# PGK3 (Phosphoglycerate kinase 3, cytosolic) in Arabidopsis thaliana

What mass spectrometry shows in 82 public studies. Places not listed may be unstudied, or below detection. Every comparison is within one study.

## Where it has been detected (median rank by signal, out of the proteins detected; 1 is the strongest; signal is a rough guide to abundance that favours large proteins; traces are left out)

* cell suspension culture [#16 of 4800 (1 study)]
* cultured cells [#23 of 3500 (3 studies, 21 to 130)]
* root [#58 of 4800 (7 studies, 12 to 210)]
* seedling [#78 of 3800 (20 studies, middle half 60 to 140)]
* whole plant [#90 of 4600 (5 studies, 38 to 620)]
* seedling (Arabidopsis thaliana with Actinacidiphila bryophytorum) [#80 of 2400 (1 study)]
* seedling (Arabidopsis thaliana with Actinacidiphila cocklensis) [#82 of 2400 (1 study)]
* dry seed [#130 of 2800 (1 study)]
* seed [#92 of 1400 (3 studies, 77 to 140)]
* shoot [#170 of 4100 (6 studies, 58 to 460)]
* leaf epidermis [#220 of 3700 (1 study)]
* leaf epidermis (Arabidopsis thaliana with Fusarium graminearum) [#220 of 3600 (1 study)]
* leaf [#190 of 2100 (17 studies, middle half 150 to 300)]
* rosette [#230 of 2500 (5 studies, 150 to 770)]
* leaf trichomes [#260 of 940 (1 study)]
* mature pollen [#540 of 3700 (1 study)]
* embryo [#540 of 1900 (1 study)]

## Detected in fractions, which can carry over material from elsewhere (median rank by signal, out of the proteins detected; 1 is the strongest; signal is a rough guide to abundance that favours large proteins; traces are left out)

* cell suspension culture, soluble fraction [#7 of 6000 (1 study)]
* hypocotyl, cytosol [#17 of 2900 (1 study)]
* leaf, ammonium sulfate fraction [#72 of 1300 (1 study)]
* cotyledon, soluble fraction [#89 of 1800 (1 study)]
* seed, monosomes [#210 of 6300 (1 study)]
* leaf, soluble fraction [#160 of 2000 (2 studies, 130 to 200)]
* cultured cells, clathrin-coated vesicles [#230 of 3400 (1 study)]
* root, plasma membrane [#420 of 4800 (1 study)]
* seed, polysomes [#490 of 5300 (1 study)]
* leaf, apoplastic fluid [#260 of 1300 (1 study)]
* leaf, membranes [#350 of 2000 (2 studies, 280 to 420)]
* pollen, mitochondria [#230 of 880 (1 study)]
* leaf nuclei, nuclear extract [#330 of 1600 (1 study)]
* leaf apoplast, apoplastic fluid (Arabidopsis thaliana with Albugo laibachii) [#450 of 2000 (1 study)]
* inflorescence, nuclei-enriched extract [#940 of 3200 (1 study)]
* chloroplasts [#1100 of 3700 (1 study)]

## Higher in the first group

* apoplastic cell wall-associated proteins extracted with CaCl2 from rosettes of Arabidopsis thaliana accession Col-0; cold acclimation vs non-acclimated: 1.8x (n=4)
* seeds of Arabidopsis thaliana accession Cvi-0 vs seeds of Arabidopsis thaliana accession Col-0; Cvi-0 vs Col-0, imbibed seeds, monosomal fraction: 2.7x (n=3)
* seedlings of Arabidopsis thaliana Col-0; gun1-101 clpc1 double mutant (20 days) vs wild type (11 days): 1.6x (n=3)

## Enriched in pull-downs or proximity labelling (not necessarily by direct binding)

* anti-GFP pull-downs from leaves of adult Arabidopsis thaliana plants inoculated with Pseudomonas syringae pv. tomato DC3000 (HopZ1a); YFP-RH3 pull-down vs untransformed control, Pst DC3000 (HopZ1a) inoculated: 2.9x (n=3)
* formaldehyde-crosslinked seedlings of Arabidopsis thaliana, snRNA pull-downs with biotinylated antisense oligonucleotides; U1 snRNA pull-down vs lacZ control oligonucleotide: 6x (n=3)
* anti-GFP pull-downs from three-week-old Arabidopsis thaliana plants; SWP73A-YFP pull-down vs YFP-only control: 2.9x (n=6)
* anti-GFP pull-downs from three-week-old Arabidopsis thaliana plants; SWP73B-YFP pull-down vs YFP-only control: 2.4x (n=6)

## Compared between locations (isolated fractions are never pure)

* Arabidopsis thaliana; purified trichomes vs trichome-depleted leaf: 2.5x lower (n=4)

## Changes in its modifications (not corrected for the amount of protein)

* K202 ubiquitination (K-ε-GG) (Q9SAJ4): 10-day-old Arabidopsis thaliana seedlings; dexamethasone (10 µM, 6 h, VND7 induction) vs mock, in VND7-VP16-GR line: quantified only in VND7 mock (n=4)